# Nonadecenoic acid

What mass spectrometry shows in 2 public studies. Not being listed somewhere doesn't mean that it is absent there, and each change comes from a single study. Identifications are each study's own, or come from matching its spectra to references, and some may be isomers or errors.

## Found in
- feces (Homo sapiens)	1 study
- cecal contents (Mus musculus)	1 study
- cecal contents (Mus musculus with Tritrichomonas musculis)	1 study
- blood serum (Mus musculus)	1 study
- blood serum (Mus musculus with Tritrichomonas musculis)	1 study